Gnf1 Replication factor C subunit 1 in Drosophila melanogaster

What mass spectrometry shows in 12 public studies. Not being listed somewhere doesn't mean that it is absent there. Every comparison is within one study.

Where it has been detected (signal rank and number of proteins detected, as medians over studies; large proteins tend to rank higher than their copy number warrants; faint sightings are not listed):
preblastoderm embryo extract	no. 530 of 2500 (1 study)
S2R+ cells	no. 850 of 4200 (1 study)
embryo	no. 560 of 1600 (1 study)
testis	no. 2000 of 5700 (1 study)
whole body	no. 3000 of 4900 (2 studies, 1600 to 4300)
prepupa	no. 3700 of 6900 (1 study)

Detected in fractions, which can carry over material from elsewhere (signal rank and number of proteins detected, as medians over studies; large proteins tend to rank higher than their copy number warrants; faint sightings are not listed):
embryo, nucleus	no. 250 of 3600 (1 study)
Kc167 cells, nucleus	no. 410 of 3600 (1 study)
embryo, nuclear matrix	no. 300 of 1300 (1 study)
L2-4 cells, final pellet	no. 530 of 3300 (1 study)
S2 cells, lipid droplets	no. 1200 of 4100 (1 study)